MLCL 18:1_18:2_18:2

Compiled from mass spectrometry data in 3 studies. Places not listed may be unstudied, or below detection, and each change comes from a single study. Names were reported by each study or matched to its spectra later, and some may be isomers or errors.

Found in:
whole body (Haemonchus contortus); 1 study
brown adipose tissue (Mus musculus); 1 study

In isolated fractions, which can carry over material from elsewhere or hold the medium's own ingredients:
frontal cortex, extracellular vesicles (Homo sapiens); 1 study

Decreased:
Fads2 knockout vs wild type — brown adipose tissue of 8-10 week old male C57BL/6J mice — 4x (n=3)